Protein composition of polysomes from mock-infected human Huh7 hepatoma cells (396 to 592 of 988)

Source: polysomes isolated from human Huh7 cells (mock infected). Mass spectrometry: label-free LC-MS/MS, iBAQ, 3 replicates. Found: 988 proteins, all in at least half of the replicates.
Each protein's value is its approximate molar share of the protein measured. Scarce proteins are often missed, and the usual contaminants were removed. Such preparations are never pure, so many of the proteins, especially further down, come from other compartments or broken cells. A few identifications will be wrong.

Symbol,Accession,Protein,Share (ppm),Detected in,Usual location
MYL12A/MYL12B/MYL9,P19105,Myosin regulatory light chain 12A,40,3/3,
MMTAG2,Q9BU76,Multiple myeloma tumor-associated protein 2,40,3/3,
HS2ST1,Q7LGA3,Heparan sulfate 2-O-sulfotransferase 1,40,3/3,Golgi
UTP23,Q9BRU9,rRNA-processing protein UTP23 homolog,39,3/3,nucleus and nucleolus
ATP1A1,P05023,Sodium/potassium-transporting ATPase subunit alpha-1,39,3/3,cell membrane and basolateral cell membrane
ADAR,P55265,Double-stranded RNA-specific adenosine deaminase,38,3/3,cytoplasm and nucleus
ANXA2/ANXA2P2,P07355,Annexin A2,38,3/3,secreted and extracellular space
BCAS2,O75934,Pre-mRNA-splicing factor SPF27,38,3/3,nucleus and nucleolus
SNRPC,P09234,U1 small nuclear ribonucleoprotein C,38,3/3,nucleus
RBM8A,Q9Y5S9,RNA-binding protein 8A,37,3/3,nucleus and cytoplasm
TMX2,Q9Y320,Thioredoxin-related transmembrane protein 2,37,3/3,endoplasmic reticulum and mitochondrion
PLRG1,O43660,Pleiotropic regulator 1,37,3/3,nucleus
UBTF,P17480,Nucleolar transcription factor 1,37,3/3,nucleus and nucleolus
GTPBP4,Q9BZE4,GTP-binding protein 4,36,3/3,nucleus and nucleolus
EIF3L,Q9Y262,Eukaryotic translation initiation factor 3 subunit L,36,3/3,cytoplasm
NUFIP2,Q7Z417,FMR1-interacting protein NUFIP2,36,3/3,nucleus and cytoplasm
DAD1,P61803,Dolichyl-diphosphooligosaccharide--protein glycosyltransferase subunit DAD1,36,3/3,endoplasmic reticulum
ACTR3,P61158,Actin-related protein 3,35,3/3,cytoplasm and cytoskeleton
PKM,P14618,Pyruvate kinase PKM,35,3/3,cytoplasm and nucleus
RBMS1/LMOD1,P29558,"RNA-binding motif, single-stranded-interacting protein 1",34,3/3,nucleus
HSPA6/HSPA7,P17066,Heat shock 70 kDa protein 6,34,3/3,
EIF4G1,Q04637,Eukaryotic translation initiation factor 4 gamma 1,34,3/3,cytoplasm and nucleus
CD2BP2,O95400,CD2 antigen cytoplasmic tail-binding protein 2,34,3/3,cytoplasm and nucleus
RRP8,O43159,Ribosomal RNA-processing protein 8,34,3/3,nucleus and nucleolus
STT3B,Q8TCJ2,Dolichyl-diphosphooligosaccharide--protein glycosyltransferase subunit STT3B,34,3/3,endoplasmic reticulum
YWHAZ,P63104,14-3-3 protein zeta/delta,33,3/3,cytoplasm and melanosome
H1-3,P16402,Histone H1.3,33,3/3,nucleus and chromosome
RALY,Q9UKM9,RNA-binding protein Raly,33,3/3,nucleus
TRMT6,Q9UJA5,tRNA (adenine(58)-N(1))-methyltransferase non-catalytic subunit TRM6,33,3/3,nucleus
ACTG1,J3KT65,Actin gamma 1,33,3/3,
DDX24,Q9GZR7,ATP-dependent RNA helicase DDX24,32,3/3,cytoplasm and nucleus
DDX6,P26196,Probable ATP-dependent RNA helicase DDX6,32,3/3,cytoplasm and p-body
YWHAE,P62258,14-3-3 protein epsilon,32,3/3,nucleus and cytoplasm
EIF2S1,P05198,Eukaryotic translation initiation factor 2 subunit 1,32,3/3,cytoplasm and stress granule
PPP1CC,P36873,Serine/threonine-protein phosphatase PP1-gamma catalytic subunit,32,3/3,cytoplasm and nucleus
TFRC,P02786,Transferrin receptor protein 1,32,3/3,cell membrane and melanosome
SNRPA,P09012,U1 small nuclear ribonucleoprotein A,32,2/3,nucleus
SRRM2,Q9UQ35,Serine/arginine repetitive matrix protein 2,32,3/3,nucleus
SRSF11,Q05519,Serine/arginine-rich splicing factor 11,32,3/3,nucleus
TBL2,Q9Y4P3,Transducin beta-like protein 2,31,3/3,
DHX29,Q7Z478,ATP-dependent RNA helicase DHX29,31,3/3,cytoplasm
TMEM33,P57088,Transmembrane protein 33,31,3/3,endoplasmic reticulum and melanosome
NDUFA4,O00483,Cytochrome c oxidase subunit NDUFA4,31,3/3,mitochondrion
PDCD11,Q14690,Protein RRP5 homolog,31,3/3,nucleus and nucleolus
EXOSC7,Q15024,Exosome complex component RRP42,30,3/3,nucleus and nucleolus
VAMP3/VAMP2,Q15836,Vesicle-associated membrane protein 3,30,3/3,early endosome membrane and recycling endosome membrane
LSM12,Q3MHD2,Protein LSM12,30,3/3,cytoplasm
RTN4,Q9NQC3,Reticulon-4,30,3/3,endoplasmic reticulum and cell membrane
RAE1,P78406,mRNA export factor RAE1,30,3/3,cytoplasm and nucleus
VAPA,Q9P0L0,Vesicle-associated membrane protein-associated protein A,29,3/3,endoplasmic reticulum and cell membrane
SPP1,P10451,Osteopontin,29,2/3,secreted
TUBB3,Q13509,Tubulin beta-3 chain,29,3/3,cytoplasm and cytoskeleton
MCM7,P33993,DNA replication licensing factor MCM7,29,3/3,nucleus and chromosome
ATXN2L,Q8WWM7,Ataxin-2-like protein,28,3/3,membrane and cytoplasm
XRCC6,P12956,X-ray repair cross-complementing protein 6,28,3/3,nucleus and chromosome
RAD9B,Q6WBX8,Cell cycle checkpoint control protein RAD9B,28,3/3,
SNRNP40,Q96DI7,U5 small nuclear ribonucleoprotein 40 kDa protein,28,3/3,nucleus
TSR1,Q2NL82,Pre-rRNA-processing protein TSR1 homolog,28,3/3,nucleus and nucleolus
EXOSC2,Q13868,Exosome complex component RRP4,28,3/3,cytoplasm and nucleus
ARL6IP4,Q66PJ3,ADP-ribosylation factor-like protein 6-interacting protein 4,28,3/3,nucleus and nucleolus
FLNA,P21333,Filamin-A,28,3/3,cytoplasm and cell cortex
SRPK1,Q96SB4,SRSF protein kinase 1,27,3/3,cytoplasm and nucleus
NOLC1,Q14978,Nucleolar and coiled-body phosphoprotein 1,27,3/3,nucleus and nucleolus
SUMO1,P63165,Small ubiquitin-related modifier 1,27,3/3,nucleus and cytoplasm
PRPF6,O94906,Pre-mRNA-processing factor 6,27,3/3,nucleus and nucleoplasm
EXOSC4,Q9NPD3,Exosome complex component RRP41,27,3/3,cytoplasm and nucleus
RUVBL1,Q9Y265,RuvB-like 1,27,3/3,nucleus and nucleoplasm
ZFR,Q96KR1,Zinc finger RNA-binding protein,27,3/3,nucleus and cytoplasm
EXOSC10,Q01780,Exosome complex component 10,27,3/3,cytoplasm and nucleus
NUP205,Q92621,Nuclear pore complex protein Nup205,27,3/3,nucleus and nuclear pore complex
MTNR1A,P48039,Melatonin receptor type 1A,27,3/3,cell membrane
TMCO1,Q9UM00,Calcium load-activated calcium channel,27,3/3,endoplasmic reticulum and Golgi
ALDH18A1,P54886,Delta-1-pyrroline-5-carboxylate synthase,26,3/3,mitochondrion
MATR3,P43243,Matrin-3,26,3/3,nucleus
TRIM71,Q2Q1W2,E3 ubiquitin-protein ligase TRIM71,26,3/3,cytoplasm and p-body
RFC4,P35249,Replication factor C subunit 4,25,3/3,nucleus
SF3B3,Q15393,Splicing factor 3B subunit 3,25,3/3,nucleus
ACIN1,Q9UKV3,Apoptotic chromatin condensation inducer in the nucleus,25,3/3,nucleus and nucleoplasm
GGA1/STOML2,Q9UJY5,ADP-ribosylation factor-binding protein GGA1,25,3/3,Golgi and endosome membrane
SEC13,P55735,Protein SEC13 homolog,25,3/3,cytoplasmic vesicle and copii-coated vesicle membrane
BSG,P35613,Basigin,25,3/3,melanosome and cell membrane
STRBP,Q96SI9,Spermatid perinuclear RNA-binding protein,24,3/3,cytoplasm
STAU2,Q9NUL3,Double-stranded RNA-binding protein Staufen homolog 2,24,3/3,cytoplasm and nucleus
NHP2,Q9NX24,H/ACA ribonucleoprotein complex subunit 2,24,2/3,nucleus and nucleolus
DDX20,Q9UHI6,Probable ATP-dependent RNA helicase DDX20,23,3/3,cytoplasm and nucleus
DDX52,Q9Y2R4,Probable ATP-dependent RNA helicase DDX52,23,3/3,nucleus and nucleolus
SNRNP70,P08621,U1 small nuclear ribonucleoprotein 70 kDa,23,3/3,nucleus and nucleoplasm
COPG1,Q9Y678,Coatomer subunit gamma-1,23,3/3,cytoplasm and Golgi
DNAJA1,P31689,DnaJ homolog subfamily A member 1,23,3/3,membrane and cytoplasm
SSR1,P43307,Translocon-associated protein subunit alpha,23,3/3,endoplasmic reticulum
DNAJC9,Q8WXX5,DnaJ homolog subfamily C member 9,22,3/3,nucleus and cytoplasm
ATL3,Q6DD88,Atlastin-3,22,3/3,endoplasmic reticulum
MYH9,P35579,Myosin-9,22,3/3,cytoplasm and cytoskeleton
GNL2,Q13823,Nucleolar GTP-binding protein 2,22,3/3,nucleus and nucleolus
CCT6A,P40227,T-complex protein 1 subunit zeta,22,3/3,cytoplasm
FLOT2,Q14254,Flotillin-2,22,3/3,cell membrane and membrane
PYM1,Q9BRP8,Partner of Y14 and mago,22,3/3,cytoplasm and nucleus
KLHL9/LARS1,Q9P2J3,Kelch-like protein 9,22,3/3,
EXOSC5,Q9NQT4,Exosome complex component RRP46,21,3/3,nucleus and nucleolus
RBM3,P98179,RNA-binding protein 3,21,3/3,nucleus and cytoplasm
TOMM22,Q9NS69,Mitochondrial import receptor subunit TOM22 homolog,21,3/3,mitochondrion
XRCC5,P13010,X-ray repair cross-complementing protein 5,21,3/3,nucleus and nucleolus
DDX50,Q9BQ39,ATP-dependent RNA helicase DDX50,21,3/3,nucleus and nucleolus
CFL1,P23528,Cofilin-1,21,3/3,nucleus and cytoplasm
THOC2,Q8NI27,THO complex subunit 2,20,3/3,nucleus and cytoplasm
PSPC1,Q8WXF1,Paraspeckle component 1,20,3/3,nucleus and nucleolus
CORO1C,Q9ULV4,Coronin-1C,20,3/3,cell membrane and cell projection
DRG1,Q9Y295,Developmentally-regulated GTP-binding protein 1,20,3/3,nucleus and cytoplasm
MAP1A,P78559,Microtubule-associated protein 1A,20,3/3,cytoplasm and cytoskeleton
EXOSC9,Q06265,Exosome complex component RRP45,20,3/3,cytoplasm and nucleus
DNAJC13,O75165,DnaJ homolog subfamily C member 13,19,3/3,early endosome and early endosome membrane
FLOT1,O75955,Flotillin-1,19,3/3,cell membrane and endosome
SLTM,Q9NWH9,SAFB-like transcription modulator,19,3/3,nucleus
NOMO2/NOMO3,Q5JPE7,BOS complex subunit NOMO2,19,3/3,endoplasmic reticulum
YWHAG,P61981,14-3-3 protein gamma,19,3/3,cytoplasm and cytosol
SRRM1,Q8IYB3,Serine/arginine repetitive matrix protein 1,19,3/3,nucleus
TMEM43,Q9BTV4,Transmembrane protein 43,19,3/3,endoplasmic reticulum and nucleus
TUBB4A,P04350,Tubulin beta-4A chain,19,2/3,cytoplasm and cytoskeleton
NONO,Q15233,Non-POU domain-containing octamer-binding protein,19,3/3,nucleus and nucleolus
ESYT1,Q9BSJ8,Extended synaptotagmin-1,19,3/3,endoplasmic reticulum and cell membrane
EIF2S2,P20042,Eukaryotic translation initiation factor 2 subunit 2,19,3/3,cytoplasm and cytosol
VCP,P55072,Transitional endoplasmic reticulum ATPase,18,3/3,cytoplasm and cytosol
DECR1/CYP2A13,Q16698,"2,4-dienoyl-CoA reductase [(3E)-enoyl-CoA-producing], mitochondrial",18,3/3,mitochondrion
FDFT1,P37268,Squalene synthase,18,3/3,endoplasmic reticulum
THRAP3,Q9Y2W1,Thyroid hormone receptor-associated protein 3,18,3/3,nucleus and nucleoplasm
ATP6V1A,P38606,V-type proton ATPase catalytic subunit A,18,3/3,cytoplasm and cytosol
HSD17B4,P51659,Peroxisomal multifunctional enzyme type 2,17,3/3,peroxisome
THOC1,Q96FV9,THO complex subunit 1,17,3/3,nucleus and nucleoplasm
MTREX,P42285,Exosome RNA helicase MTR4,17,3/3,nucleus and nucleoplasm
BACC1,Q8IXM2,BPTF-associated chromatin complex component 1,17,3/3,nucleus
DPY30,Q9C005,Protein dpy-30 homolog,17,3/3,nucleus and Golgi
REXO4,Q9GZR2,RNA exonuclease 4,17,3/3,nucleus and nucleolus
POP1,Q99575,Ribonucleases P/MRP protein subunit POP1,17,3/3,nucleus and nucleolus
RAB2A,P61019,Ras-related protein Rab-2A,17,3/3,endoplasmic reticulum and melanosome
ACTL6A,O96019,Actin-like protein 6A,16,3/3,nucleus
APEH/ETFA,P13798,Acylamino-acid-releasing enzyme,16,3/3,cytoplasm
FEN1,P39748,Flap endonuclease 1,16,3/3,nucleus and nucleolus
SUMF1,Q8NBK3,Formylglycine-generating enzyme,16,3/3,endoplasmic reticulum
HTRA3,P83110,Serine protease HTRA3,16,3/3,secreted
CNDP2,Q96KP4,Cytosolic non-specific dipeptidase,16,2/3,cytoplasm
TARDBP,Q13148,TAR DNA-binding protein 43,16,3/3,nucleus and cytoplasm
DIABLO/GDF3,Q9NR28,Diablo IAP-binding mitochondrial protein,15,2/3,mitochondrion and cytoplasm
NOC3L,Q8WTT2,Nucleolar complex protein 3 homolog,15,3/3,nucleus and nucleolus
PON2,Q15165,Serum paraoxonase/arylesterase 2,15,3/3,membrane
H2AC6/H2AC25/H2AC4,Q93077,Histone H2A type 1-C,15,3/3,nucleus and chromosome
RAB11B,Q15907,Ras-related protein Rab-11B,15,3/3,recycling endosome membrane and cytoplasmic vesicle
EIF3K,Q9UBQ5,Eukaryotic translation initiation factor 3 subunit K,15,2/3,nucleus and cytoplasm
RPS6KA3,P51812,Ribosomal protein S6 kinase alpha-3,15,3/3,nucleus and cytoplasm
MT1G,P13640,Metallothionein-1G,15,3/3,
LUC7L3,O95232,Luc7-like protein 3,15,3/3,nucleus
EIF3J,O75822,Eukaryotic translation initiation factor 3 subunit J,15,3/3,cytoplasm
MT-CO2,P00403,Cytochrome c oxidase subunit 2,15,3/3,mitochondrion
EIF2D,P41214,Eukaryotic translation initiation factor 2D,14,3/3,cytoplasm
RACGAP1,Q9H0H5,Rac GTPase-activating protein 1,14,3/3,nucleus and cytoplasm
EIF5B,O60841,Eukaryotic translation initiation factor 5B,14,3/3,cytoplasm
CMAS,Q8NFW8,N-acylneuraminate cytidylyltransferase,14,2/3,nucleus
ABCE1,P61221,ATP-binding cassette sub-family E member 1,14,3/3,cytoplasm and mitochondrion
DERL1,Q9BUN8,Derlin-1,14,2/3,endoplasmic reticulum
CWC15,Q9P013,Spliceosome-associated protein CWC15 homolog,14,3/3,nucleus
XPO1,O14980,Exportin-1,13,3/3,cytoplasm and nucleus
LARP4B,Q92615,La-related protein 4B,13,3/3,cytoplasm and cytosol
NIFK,Q9BYG3,MKI67 FHA domain-interacting nucleolar phosphoprotein,13,3/3,nucleus and nucleolus
HNRNPF,P52597,Heterogeneous nuclear ribonucleoprotein F,13,3/3,nucleus and nucleoplasm
KRR1,Q13601,KRR1 small subunit processome component homolog,13,3/3,nucleus and nucleolus
RRP15,Q9Y3B9,RRP15-like protein,13,3/3,
EIF3H,O15372,Eukaryotic translation initiation factor 3 subunit H,13,3/3,cytoplasm
DDX27,Q96GQ7,Probable ATP-dependent RNA helicase DDX27,13,3/3,nucleus and nucleolus
NUP42,O15504,Nucleoporin NUP42,13,3/3,nucleus and nuclear pore complex
ERGIC1,Q969X5,Endoplasmic reticulum-Golgi intermediate compartment protein 1,13,3/3,endoplasmic reticulum and Golgi
NGDN,Q8NEJ9,Neuroguidin,13,3/3,nucleus and nucleolus
GLIS2,Q9BZE0,Zinc finger protein GLIS2,13,3/3,nucleus and cytoplasm
CSNK2A2,P19784,Casein kinase II subunit alpha',13,3/3,nucleus and cytoplasm
RFC1,P35251,Replication factor C subunit 1,13,3/3,nucleus
PSMD1,Q99460,26S proteasome non-ATPase regulatory subunit 1,13,3/3,
PAK1IP1,Q9NWT1,p21-activated protein kinase-interacting protein 1,13,3/3,nucleus and nucleolus
ZCCHC17,Q9NP64,Zinc finger CCHC domain-containing protein 17,12,3/3,nucleus and nucleolus
PSMC2,P35998,26S proteasome regulatory subunit 7,12,3/3,cytoplasm
UBAP2L,Q14157,Ubiquitin-associated protein 2-like,12,3/3,nucleus and chromosome
ATP1B1,P05026,Sodium/potassium-transporting ATPase subunit beta-1,12,3/3,cell membrane and apical cell membrane
NUMA1,Q14980,Nuclear mitotic apparatus protein 1,12,3/3,nucleus and nucleoplasm
ATXN10,Q9UBB4,Ataxin-10,12,3/3,cytoplasm and perinuclear region
RGPD3/RGPD4/RGPD8/…,A6NKT7,RanBP2-like and GRIP domain-containing protein 3,12,3/3,
STX7,O15400,Syntaxin-7,12,2/3,early endosome membrane
TMED9,Q9BVK6,Transmembrane emp24 domain-containing protein 9,12,3/3,endoplasmic reticulum and Golgi
SEC22B,O75396,Vesicle-trafficking protein SEC22b,12,2/3,endoplasmic reticulum and Golgi
SURF6,O75683,Surfeit locus protein 6,12,3/3,nucleus and nucleoplasm
THOC5,Q13769,THO complex subunit 5,12,3/3,nucleus and cytoplasm
DAP3/DAP,P51398,Small ribosomal subunit protein mS29,12,3/3,mitochondrion
MLEC,Q14165,Malectin,12,3/3,endoplasmic reticulum
CAND1,Q86VP6,Cullin-associated NEDD8-dissociated protein 1,12,3/3,cytoplasm and nucleus
PRPF40A,O75400,Pre-mRNA-processing factor 40 homolog A,12,3/3,nucleus
ZNF326,Q5BKZ1,DBIRD complex subunit ZNF326,12,3/3,nucleus
PKHD1,P08F94,Fibrocystin,12,3/3,cell membrane and cytoplasm
RAD17/ATP5PD,O75943,Cell cycle checkpoint protein RAD17,12,3/3,nucleus and chromosome
SCD,O00767,Stearoyl-CoA desaturase,12,2/3,endoplasmic reticulum
FIP1L1,Q6UN15,Pre-mRNA 3'-end-processing factor FIP1,12,3/3,nucleus
ZNF341,Q9BYN7,Zinc finger protein 341,12,2/3,nucleus